## Flavobacterium johnsoniae Efflux transporter, RND family, MFP subunit (Fjoh_3228)

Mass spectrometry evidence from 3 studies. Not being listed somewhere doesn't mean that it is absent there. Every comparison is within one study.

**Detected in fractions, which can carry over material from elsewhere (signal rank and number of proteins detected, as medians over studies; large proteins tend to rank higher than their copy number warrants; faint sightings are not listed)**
- cultured cells, membranes: no. 90 of 1700 (2 studies, 46 to 130)
- cultured cells, outer membrane: no. 200 of 1800 (1 study)
- cultured cells, soluble fraction: no. 440 of 2400 (1 study)
- cultured cells, culture medium: no. 330 of 1200 (1 study)